## gua-3 – GMP synthase [glutamine-hydrolyzing], Neurospora crassa

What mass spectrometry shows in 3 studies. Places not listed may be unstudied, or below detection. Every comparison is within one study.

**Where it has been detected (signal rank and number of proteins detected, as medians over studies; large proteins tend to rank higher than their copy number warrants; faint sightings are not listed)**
  cultured cells; rank 130 of 3200 (2 studies, 100 to 160)
  mycelium; rank 180 of 3600 (1 study)
  conidia; rank 350 of 3600 (1 study)